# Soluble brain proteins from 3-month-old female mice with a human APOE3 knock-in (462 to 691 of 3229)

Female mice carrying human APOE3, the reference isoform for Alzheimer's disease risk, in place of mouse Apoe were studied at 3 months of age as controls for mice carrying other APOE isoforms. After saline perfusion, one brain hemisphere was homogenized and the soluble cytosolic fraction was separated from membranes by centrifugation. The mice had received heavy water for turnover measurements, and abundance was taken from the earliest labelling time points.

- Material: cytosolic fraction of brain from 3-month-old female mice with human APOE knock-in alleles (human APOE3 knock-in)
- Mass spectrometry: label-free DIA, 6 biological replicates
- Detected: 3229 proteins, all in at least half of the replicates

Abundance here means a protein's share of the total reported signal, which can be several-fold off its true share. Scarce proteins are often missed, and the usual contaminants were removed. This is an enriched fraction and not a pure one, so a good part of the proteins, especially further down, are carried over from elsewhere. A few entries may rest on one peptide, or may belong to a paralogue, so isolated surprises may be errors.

Rank,Symbol,Protein id,Description,Share (ppm),Detected in,Known location
462,Sucla2,Q9Z2I9,"Succinate--CoA ligase [ADP-forming] subunit beta, mitochondrial",310,6/6,mitochondrion
463,Add1,Q9QYC0,Alpha-adducin,310,6/6,cytoplasm and cytoskeleton
464,Ap1b1,O35643,AP-1 complex subunit beta-1,310,6/6,cytoplasmic vesicle and clathrin-coated vesicle membrane
465,Dync1li1,Q8R1Q8,Cytoplasmic dynein 1 light intermediate chain 1,310,6/6,cytoplasm and chromosome
466,Dctn1,O08788,Dynactin subunit 1,310,6/6,cytoplasm and cytoskeleton
467,Rplp1,P47955,Large ribosomal subunit protein P1,310,6/6,
468,Crk,Q64010,Adapter molecule crk,310,6/6,cytoplasm and cell membrane
469,Psma4,Q9R1P0,Proteasome subunit alpha type-4,310,6/6,cytoplasm and nucleus
470,Rps14,P62264,Small ribosomal subunit protein uS11,310,6/6,cytoplasm and nucleus
471,Epn1,Q80VP1,Epsin-1,310,6/6,cytoplasm and cell membrane
472,Mapk10,Q61831,Mitogen-activated protein kinase 10,310,6/6,cytoplasm and membrane
473,Dusp3,Q9D7X3,Dual specificity protein phosphatase 3,310,6/6,nucleus and cytoplasm
474,Dnm2,P39054,Dynamin-2,300,6/6,cytoplasm and cytoskeleton
475,Fau,P62862,Ubiquitin-like FUBI-ribosomal protein eS30 fusion protein,300,6/6,nucleus and cytoplasm
476,Ppp5c,Q60676,Serine/threonine-protein phosphatase 5,300,6/6,nucleus and cytoplasm
477,Cyfip2,Q5SQX6,Cytoplasmic FMR1-interacting protein 2,300,6/6,cytoplasm and nucleus
478,Pitpna,P53810,Phosphatidylinositol transfer protein alpha isoform,300,6/6,cytoplasm and nucleus
479,Rack1,P68040,Small ribosomal subunit protein RACK1,300,6/6,cell membrane and cytoplasm
480,Prkacb,P68181,cAMP-dependent protein kinase catalytic subunit beta,300,6/6,cytoplasm and cell membrane
481,Acadl,P51174,"Long-chain specific acyl-CoA dehydrogenase, mitochondrial",300,6/6,mitochondrion
482,Srm,Q64674,Spermidine synthase,300,6/6,
483,Cadps2,Q8BYR5,Calcium-dependent secretion activator 2,300,6/6,cytoplasmic vesicle membrane and synapse
484,Mapre3,Q6PER3,Microtubule-associated protein RP/EB family member 3,300,6/6,cytoplasm and cytoskeleton
485,Aars1,Q8BGQ7,"Alanine--tRNA ligase, cytoplasmic",300,6/6,cytoplasm and nucleus
486,Ube2m,P61082,NEDD8-conjugating enzyme Ubc12,290,6/6,
487,Txnrd1,Q9JMH6,"Thioredoxin reductase 1, cytoplasmic",290,6/6,cytoplasm
488,Cct5,P80316,T-complex protein 1 subunit epsilon,290,6/6,cytoplasm and cytoskeleton
489,Gars1,Q9CZD3,Glycine--tRNA ligase,290,6/6,cytoplasm and mitochondrion
490,Bcat1,P24288,"Branched-chain-amino-acid aminotransferase, cytosolic",290,6/6,cytoplasm
491,Napg,Q9CWZ7,Gamma-soluble NSF attachment protein,290,6/6,membrane and Golgi
492,Cdk5,P49615,Cyclin-dependent kinase 5,290,6/6,nucleus and cytoplasm
493,Tollip,Q9QZ06,Toll-interacting protein,290,6/6,cytoplasm and endosome
494,Tufm,Q8BFR5,"Elongation factor Tu, mitochondrial",290,6/6,mitochondrion
495,Anp32a,O35381,Acidic leucine-rich nuclear phosphoprotein 32 family member A,290,6/6,nucleus and cytoplasm
496,Mapk3,Q63844,Mitogen-activated protein kinase 3,290,6/6,cytoplasm and nucleus
497,Acyp1,P56376,Acylphosphatase-1,290,6/6,
498,Slc17a7,Q3TXX4,Vesicular glutamate transporter 1,290,6/6,cytoplasmic vesicle and secretory vesicle
499,Omp,Q64288,Olfactory marker protein,280,6/6,cytoplasm
500,Myo5a,Q99104,Unconventional myosin-Va,280,6/6,
501,Psmc4,P54775,26S proteasome regulatory subunit 6B,280,6/6,cytoplasm and nucleus
502,Cops6,O88545,COP9 signalosome complex subunit 6,280,6/6,cytoplasm and nucleus
503,Gps1,Q99LD4,COP9 signalosome complex subunit 1,280,6/6,cytoplasm and nucleus
504,Slc6a11,P31650,Sodium- and chloride-dependent GABA transporter 3,280,6/6,cell membrane
505,Glrx3,Q9CQM9,Glutaredoxin-3,280,6/6,cytoplasm and cytosol
506,Cdc42,P60766,Cell division control protein 42 homolog,280,6/6,cell membrane and midbody
507,Uggt1,Q6P5E4,UDP-glucose:glycoprotein glucosyltransferase 1,280,6/6,endoplasmic reticulum
508,Dmxl2,Q8BPN8,DmX-like protein 2,280,6/6,cytoplasmic vesicle and secretory vesicle
509,Srr,Q9QZX7,Serine racemase,280,6/6,
510,Osbpl1a,Q91XL9,Oxysterol-binding protein-related protein 1,280,6/6,late endosome
511,Uchl3,Q9JKB1,Ubiquitin carboxyl-terminal hydrolase isozyme L3,280,6/6,cytoplasm
512,Tom1l2,Q5SRX1,TOM1-like protein 2,270,6/6,
513,Txndc17,Q9CQM5,Thioredoxin domain-containing protein 17,270,6/6,cytoplasm
514,Psmd14,O35593,26S proteasome non-ATPase regulatory subunit 14,270,6/6,
515,Epdr1,Q99M71,Mammalian ependymin-related protein 1,270,6/6,lysosome and secreted
516,Wdr44,Q6NVE8,WD repeat-containing protein 44,270,6/6,cytoplasm and cytosol
517,Serpina1d,Q00897,Alpha-1-antitrypsin 1-4,270,6/6,secreted
518,Pgls,Q9CQ60,6-phosphogluconolactonase,270,6/6,cytoplasm
519,Septin6,Q9R1T4,Septin-6,270,6/6,cytoplasm and cytoskeleton
520,Igsf10,Q3V1M1,Immunoglobulin superfamily member 10,270,3/6,secreted
521,Dynlrb1,P62627,Dynein light chain roadblock-type 1,270,6/6,cytoplasm and cytoskeleton
522,Nisch,Q80TM9,Nischarin,270,6/6,cell membrane and cytoplasm
523,Atp1a4,Q9WV27,Sodium/potassium-transporting ATPase subunit alpha-4,270,6/6,cell membrane
524,Eif4h,Q9WUK2,Eukaryotic translation initiation factor 4H,270,6/6,cytoplasm and perinuclear region
525,Idh3g,P70404,"Isocitrate dehydrogenase [NAD] subunit gamma 1, mitochondrial",270,6/6,mitochondrion
526,Rpl11,Q9CXW4,Large ribosomal subunit protein uL5,270,6/6,nucleus and nucleolus
527,Ppp1r1b,Q60829,Protein phosphatase 1 regulatory subunit 1B,270,6/6,cytoplasm
528,Hyou1,Q9JKR6,Hypoxia up-regulated protein 1,260,6/6,endoplasmic reticulum
529,Gsr,P47791,"Glutathione reductase, mitochondrial",260,6/6,mitochondrion and cytoplasm
530,Slc25a4,P48962,ADP/ATP translocase 1,260,6/6,mitochondrion and membrane
531,Tanc2,A2A690,Protein TANC2,260,6/6,cell projection and dendritic spine
532,Selenbp1,P17563,Methanethiol oxidase,260,6/6,nucleus and cytoplasm
533,Khsrp,Q3U0V1,Far upstream element-binding protein 2,260,6/6,nucleus and cytoplasm
534,Ctbp1,O88712,C-terminal-binding protein 1,260,6/6,cytoplasm and nucleus
535,Pde1a,Q61481,"Dual specificity calcium/calmodulin-dependent 3',5'-cyclic nucleotide phosphodiesterase 1A",260,6/6,cell projection and cilium
536,Dars1,Q922B2,"Aspartate--tRNA ligase, cytoplasmic",260,6/6,cytoplasm
537,Ehd3,Q9QXY6,EH domain-containing protein 3,260,6/6,recycling endosome membrane and cell membrane
538,Pcbp2,Q61990,Poly(rC)-binding protein 2,260,6/6,nucleus and cytoplasm
539,Dtd1,Q9DD18,D-aminoacyl-tRNA deacylase 1,260,6/6,nucleus and cytoplasm
540,Ganab,Q8BHN3,Neutral alpha-glucosidase AB,260,6/6,endoplasmic reticulum and Golgi
541,Ppp2r2a,Q6P1F6,Serine/threonine-protein phosphatase 2A 55 kDa regulatory subunit B alpha isoform,260,6/6,
542,Eprs1,Q8CGC7,Bifunctional glutamate/proline--tRNA ligase,260,6/6,cytoplasm and cytosol
543,Hnrnpa3,Q8BG05,Heterogeneous nuclear ribonucleoprotein A3,260,6/6,nucleus
544,Cops2,P61202,COP9 signalosome complex subunit 2,260,6/6,cytoplasm and nucleus
545,Arl3,Q9WUL7,ADP-ribosylation factor-like protein 3,260,6/6,Golgi and cytoplasm
546,Strn4,P58404,Striatin-4,260,6/6,cytoplasm and membrane
547,Ahcyl1,Q80SW1,S-adenosylhomocysteine hydrolase-like protein 1,260,6/6,endoplasmic reticulum and cytoplasm
548,Vapb,Q9QY76,Vesicle-associated membrane protein-associated protein B,260,6/6,endoplasmic reticulum
549,Kif5c,P28738,Kinesin heavy chain isoform 5C,260,6/6,cytoplasm and cytoskeleton
550,Rps2,P25444,Small ribosomal subunit protein uS5,260,6/6,cytoplasm and nucleus
551,Vat1,Q62465,Synaptic vesicle membrane protein VAT-1 homolog,260,6/6,cytoplasm and mitochondrion
552,Snx12,O70493,Sorting nexin-12,260,6/6,membrane
553,Rps13,P62301,Small ribosomal subunit protein uS15,260,6/6,cytoplasm and nucleus
554,Mpp2,Q9WV34,MAGUK p55 subfamily member 2,250,6/6,cell projection and dendrite
555,Ube2d3,P61079,Ubiquitin-conjugating enzyme E2 D3,250,3/6,cell membrane and endosome membrane
556,Mtco2,P00405,Cytochrome c oxidase subunit 2,250,6/6,mitochondrion
557,Syt5,Q9R0N5,Synaptotagmin-5,250,6/6,cytoplasmic vesicle and secretory vesicle
558,Atp1b2,P14231,Sodium/potassium-transporting ATPase subunit beta-2,250,6/6,cell membrane
559,Snap47,Q8R570,Synaptosomal-associated protein 47,250,6/6,endomembrane system and cytoplasm
560,Psmb4,P99026,Proteasome subunit beta type-4,250,6/6,cytoplasm and nucleus
561,Nars1,Q8BP47,"Asparagine--tRNA ligase, cytoplasmic",250,6/6,cytoplasm
562,Septin11,Q8C1B7,Septin-11,250,6/6,cytoplasm and cytoskeleton
563,Psma5,Q9Z2U1,Proteasome subunit alpha type-5,250,6/6,cytoplasm and nucleus
564,Atp2a2,O55143,Sarcoplasmic/endoplasmic reticulum calcium ATPase 2,250,6/6,endoplasmic reticulum and sarcoplasmic reticulum membrane
565,P4hb,P09103,Protein disulfide-isomerase,250,6/6,endoplasmic reticulum and melanosome
566,Nap1l1,P28656,Nucleosome assembly protein 1-like 1,250,6/6,nucleus and cytoplasm
567,Dclk1,Q9JLM8,Serine/threonine-protein kinase DCLK1,250,6/6,
568,Set,Q9EQU5,Protein SET,250,6/6,cytoplasm and cytosol
569,Ap2s1,P62743,AP-2 complex subunit sigma,250,6/6,cell membrane and membrane
570,Adss1,P28650,Adenylosuccinate synthetase isozyme 1,250,6/6,cytoplasm and membrane
571,Acat2,Q8CAY6,"Acetyl-CoA acetyltransferase, cytosolic",250,6/6,cytoplasm and cytosol
572,Psma2,P49722,Proteasome subunit alpha type-2,250,6/6,cytoplasm and nucleus
573,Arhgap1,Q5FWK3,Rho GTPase-activating protein 1,250,6/6,cytoplasm
574,Psmc6,P62334,26S proteasome regulatory subunit 10B,250,6/6,cytoplasm and nucleus
575,Hadh,Q61425,"Hydroxyacyl-coenzyme A dehydrogenase, mitochondrial",250,6/6,mitochondrion and nucleus
576,Pdia6,Q922R8,Protein disulfide-isomerase A6,250,6/6,endoplasmic reticulum and cell membrane
577,G6pdx,Q00612,Glucose-6-phosphate 1-dehydrogenase X,250,6/6,cytoplasm and cytosol
578,Ppp3cc,P48455,Serine/threonine-protein phosphatase 2B catalytic subunit gamma isoform,250,6/6,mitochondrion
579,Aldh7a1,Q9DBF1,Alpha-aminoadipic semialdehyde dehydrogenase,250,6/6,cytoplasm and cytosol
580,Hsd17b10,O08756,3-hydroxyacyl-CoA dehydrogenase type-2,250,6/6,mitochondrion
581,Cct7,P80313,T-complex protein 1 subunit eta,250,6/6,cytoplasm
582,Sh3glb1,Q9JK48,Endophilin-B1,240,6/6,cytoplasm and Golgi
583,Sgip1,Q8VD37,SH3-containing GRB2-like protein 3-interacting protein 1,240,6/6,membrane and clathrin-coated pit
584,Epb41l2,O70318,Band 4.1-like protein 2,240,6/6,cytoplasm and cytoskeleton
585,Prep,Q9QUR6,Prolyl endopeptidase,240,6/6,cytoplasm
586,Aldh1a7,O35945,"Aldehyde dehydrogenase, cytosolic 1",240,5/6,cytoplasm
587,Eef1d,P57776,Elongation factor 1-delta,240,6/6,nucleus
588,Blvra,Q9CY64,Biliverdin reductase A,240,6/6,cytoplasm and cytosol
589,Psmd2,Q8VDM4,26S proteasome non-ATPase regulatory subunit 2,240,6/6,
590,Rps8,P62242,Small ribosomal subunit protein eS8,240,6/6,cytoplasm and membrane
591,Psma3,O70435,Proteasome subunit alpha type-3,240,6/6,cytoplasm and nucleus
592,Eif4b,Q8BGD9,Eukaryotic translation initiation factor 4B,240,6/6,
593,Macf1,Q9QXZ0,"Microtubule-actin cross-linking factor 1, isoforms 1/2/3/4",240,6/6,cytoplasm and cytoskeleton
594,Gmps,Q3THK7,GMP synthase [glutamine-hydrolyzing],240,6/6,cytoplasm and cytosol
595,Mthfd1,Q922D8,"C-1-tetrahydrofolate synthase, cytoplasmic",240,6/6,cytoplasm
596,Cab39,Q06138,Calcium-binding protein 39,240,6/6,cytoplasm
597,Sult4a1,P63046,Sulfotransferase 4A1,240,6/6,cytoplasm
598,Isyna1,Q9JHU9,Inositol-3-phosphate synthase 1,240,6/6,cytoplasm
599,Rplp0,P14869,Large ribosomal subunit protein uL10,240,6/6,nucleus and cytoplasm
600,Vapa,Q9WV55,Vesicle-associated membrane protein-associated protein A,240,6/6,endoplasmic reticulum and cell membrane
601,Acot9,Q9R0X4,"Acyl-coenzyme A thioesterase 9, mitochondrial",240,6/6,mitochondrion
602,Rpl31,P62900,Large ribosomal subunit protein eL31,240,6/6,cytoplasm
603,Atp6v1f,Q9D1K2,V-type proton ATPase subunit F,240,6/6,cytoplasmic vesicle and secretory vesicle
604,Taldo1,Q93092,Transaldolase,240,6/6,nucleus and cytoplasm
605,Ugp2,Q91ZJ5,UTP--glucose-1-phosphate uridylyltransferase,240,6/6,cytoplasm
606,Me1,P06801,NADP-dependent malic enzyme,240,6/6,cytoplasm
607,Psph,Q99LS3,Phosphoserine phosphatase,240,6/6,cytoplasm and cytosol
608,Nampt,Q99KQ4,Nicotinamide phosphoribosyltransferase,230,6/6,nucleus and cytoplasm
609,Dbn1,Q9QXS6,Drebrin,230,6/6,cytoplasm and cell projection
610,Acot13,Q9CQR4,Acyl-coenzyme A thioesterase 13,230,6/6,cytoplasm and cytosol
611,Ranbp1,P34022,Ran-specific GTPase-activating protein,230,6/6,
612,Acsf2,Q8VCW8,"Medium-chain acyl-CoA ligase ACSF2, mitochondrial",230,6/6,mitochondrion
613,Tuba8,Q9JJZ2,Tubulin alpha-8 chain,230,6/6,cytoplasm and cytoskeleton
614,Atic,Q9CWJ9,Bifunctional purine biosynthesis protein ATIC,230,6/6,cytoplasm and cytosol
615,Skp1,Q9WTX5,S-phase kinase-associated protein 1,230,6/6,
616,Ppme1,Q8BVQ5,Protein phosphatase methylesterase 1,230,6/6,
617,Eif3c,Q8R1B4,Eukaryotic translation initiation factor 3 subunit C,230,6/6,cytoplasm
618,Erp29,P57759,Endoplasmic reticulum resident protein 29,230,6/6,endoplasmic reticulum and melanosome
619,Purb,O35295,Transcriptional regulator protein Pur-beta,230,6/6,nucleus
620,Lta4h,P24527,Leukotriene A-4 hydrolase,230,6/6,cytoplasm
621,Oat,P29758,"Ornithine aminotransferase, mitochondrial",230,6/6,mitochondrion
622,Cops3,O88543,COP9 signalosome complex subunit 3,230,6/6,cytoplasm and nucleus
623,Cttn,Q60598,Src substrate cortactin,230,6/6,cytoplasm and cytoskeleton
624,Psmb5,O55234,Proteasome subunit beta type-5,230,6/6,cytoplasm and nucleus
625,Rps23,P62267,Small ribosomal subunit protein uS12,230,6/6,cytoplasm and cytosol
626,Eif3a,P23116,Eukaryotic translation initiation factor 3 subunit A,230,6/6,cytoplasm and cytoskeleton
627,Relch,Q148V7,RAB11-binding protein RELCH,230,6/6,recycling endosome and Golgi
628,Ube2d2,P62838,Ubiquitin-conjugating enzyme E2 D2,230,3/6,
629,Stx1a,O35526,Syntaxin-1A,230,6/6,cytoplasmic vesicle and secretory vesicle
630,Hmox2,O70252,Heme oxygenase 2,230,6/6,microsome membrane and endoplasmic reticulum
631,Ap3b2,Q9JME5,AP-3 complex subunit beta-2,230,6/6,cytoplasmic vesicle and clathrin-coated vesicle membrane
632,Pea15,Q62048,Astrocytic phosphoprotein PEA-15,230,6/6,cytoplasm
633,Cse1l,Q9ERK4,Exportin-2,230,6/6,cytoplasm and nucleus
634,Rpl12,P35979,Large ribosomal subunit protein uL11,230,6/6,cytoplasm
635,Rpl26,P61255,Large ribosomal subunit protein uL24,220,6/6,cytoplasm
636,Mat2a,Q3THS6,S-adenosylmethionine synthase isoform type-2,220,6/6,
637,Dync1i1,O88485,Cytoplasmic dynein 1 intermediate chain 1,220,6/6,cytoplasm and chromosome
638,Add2,Q9QYB8,Beta-adducin,220,6/6,cytoplasm and cytoskeleton
639,Prpsap2,Q8R574,Phosphoribosyl pyrophosphate synthase-associated protein 2,220,6/6,
640,Adss2,P46664,Adenylosuccinate synthetase isozyme 2,220,6/6,cytoplasm and mitochondrion
641,Tbcb,Q9D1E6,Tubulin-folding cofactor B,220,6/6,cytoplasm and cytoskeleton
642,Vps26b,Q8C0E2,Vacuolar protein sorting-associated protein 26B,220,6/6,cytoplasm and membrane
643,Psmc1,P62192,26S proteasome regulatory subunit 4,220,6/6,cytoplasm and nucleus
644,Ide,Q9JHR7,Insulin-degrading enzyme,220,6/6,cytoplasm and cytosol
645,Rpl27,P61358,Large ribosomal subunit protein eL27,220,6/6,cytoplasm and cytosol
646,Tsn,Q62348,Translin,220,6/6,cytoplasm and nucleus
647,Psmc2,P46471,26S proteasome regulatory subunit 7,220,6/6,cytoplasm
648,Cpne6,Q9Z140,Copine-6,220,6/6,cytoplasm and cell membrane
649,Tln2,Q71LX4,Talin-2,220,6/6,cytoplasm and cell junction
650,Sugt1,Q9CX34,Protein SGT1 homolog,220,6/6,cytoplasm and nucleus
651,Klc1,O88447,Kinesin light chain 1,220,6/6,cell projection and growth cone
652,Camk2b,P28652,Calcium/calmodulin-dependent protein kinase type II subunit beta,220,6/6,cytoplasm and cytoskeleton
653,Aco1,P28271,Cytoplasmic aconitate hydratase,220,6/6,cytoplasm and cytosol
654,Cst3,P21460,Cystatin-C,220,6/6,secreted
655,Atp6ap1,Q9R1Q9,V-type proton ATPase subunit S1,220,6/6,endoplasmic reticulum and cytoplasmic vesicle
656,Canx,P35564,Calnexin,220,6/6,endoplasmic reticulum and mitochondrion
657,Gpm6a,P35802,Neuronal membrane glycoprotein M6-a,220,6/6,cell membrane and cell projection
658,Cyria,Q8BHZ0,CYFIP-related Rac1 interactor A,210,6/6,membrane
659,Pdap1,Q3UHX2,28 kDa heat- and acid-stable phosphoprotein,210,6/6,
660,Cuta,Q9CQ89,Protein CutA,210,6/6,
661,Rps15a,P62245,Small ribosomal subunit protein uS8,210,6/6,cytoplasm and nucleus
662,Vars1,Q9Z1Q9,Valine--tRNA ligase,210,6/6,
663,Coro1b,Q9WUM3,Coronin-1B,210,6/6,cytoplasm and cytoskeleton
664,Ass1,P16460,Argininosuccinate synthase,210,6/6,cytoplasm and cytosol
665,Crkl,P47941,Crk-like protein,210,6/6,
666,Cops4,O88544,COP9 signalosome complex subunit 4,210,6/6,cytoplasm and nucleus
667,Rab1b,Q9D1G1,Ras-related protein Rab-1B,210,6/6,cytoplasm and membrane
668,Rpl32,P62911,Large ribosomal subunit protein eL32,210,6/6,cytoplasm
669,Gnai1,B2RSH2,Guanine nucleotide-binding protein G(i) subunit alpha-1,210,6/6,nucleus and cytoplasm
670,Psmc5,P62196,26S proteasome regulatory subunit 8,210,6/6,cytoplasm and nucleus
671,Psmb6,Q60692,Proteasome subunit beta type-6,210,6/6,cytoplasm and nucleus
672,Ubqln2,Q9QZM0,Ubiquilin-2,210,6/6,cytoplasm and nucleus
673,Smap1,Q91VZ6,Stromal membrane-associated protein 1,210,6/6,cell membrane
674,Cluh,Q5SW19,Clustered mitochondria protein homolog,210,6/6,cytoplasm and cytoplasmic granule
675,Myh10,Q61879,Myosin-10,210,6/6,cell projection and lamellipodium
676,Atp2b1,G5E829,Plasma membrane calcium-transporting ATPase 1,210,6/6,cell membrane and basolateral cell membrane
677,Ppp1r12a,Q9DBR7,Protein phosphatase 1 regulatory subunit 12A,210,6/6,cytoplasm and cytoskeleton
678,Aspscr1,Q8VBT9,Tether containing UBX domain for GLUT4,210,6/6,endomembrane system and endoplasmic reticulum
679,Rpl10a,P53026,Large ribosomal subunit protein uL1,210,6/6,cytoplasm
680,Thop1,Q8C1A5,Thimet oligopeptidase,210,6/6,cytoplasm
681,Fkbp4,P30416,Peptidyl-prolyl cis-trans isomerase FKBP4,210,6/6,cytoplasm and cytosol
682,Rps28,P62858,Small ribosomal subunit protein eS28,210,6/6,cytoplasm and cytosol
683,Tpm1,P58771,Tropomyosin alpha-1 chain,210,6/6,cytoplasm and cytoskeleton
684,Dync1i2,O88487,Cytoplasmic dynein 1 intermediate chain 2,210,6/6,cytoplasm and cytoskeleton
685,Hk2,O08528,Hexokinase-2,210,6/6,mitochondrion and cytoplasm
686,Ak3,Q9WTP7,"GTP:AMP phosphotransferase AK3, mitochondrial",210,6/6,mitochondrion
687,Palm,Q9Z0P4,Paralemmin-1,210,6/6,cell membrane and cell projection
688,Psmd3,P14685,26S proteasome non-ATPase regulatory subunit 3,210,6/6,
689,Ndrg4,Q8BTG7,Protein NDRG4,210,6/6,cytoplasm and cytosol
690,Rpl17,Q9CPR4,Large ribosomal subunit protein uL22,210,6/6,cytoplasm
691,Ap1g1,P22892,AP-1 complex subunit gamma-1,200,6/6,Golgi and cytoplasmic vesicle